Secretin (Sct) in Mus musculus

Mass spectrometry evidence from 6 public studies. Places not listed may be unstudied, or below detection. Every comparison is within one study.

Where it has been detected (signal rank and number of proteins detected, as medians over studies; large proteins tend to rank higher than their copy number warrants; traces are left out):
Paneth cells (Mus musculus with Salmonella enterica)	rank 1000 of 4600 (1 study)
Paneth cells	rank 1600 of 4600 (1 study)
intestinal crypts	rank 2000 of 4100 (1 study)
intestine	rank 4100 of 8000 (1 study)
intestinal epithelial cells	rank 4000 of 7300 (1 study)
MIN6 cells	rank 5300 of 8300 (1 study)

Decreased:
Tmed6 knockdown vs control — mouse MIN6 pancreatic beta-cells — 2.3-fold (n=4)

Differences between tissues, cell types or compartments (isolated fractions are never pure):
Lgr5-high cells vs Lgr5-low cells — Mus musculus — 5.4-fold lower (n=12)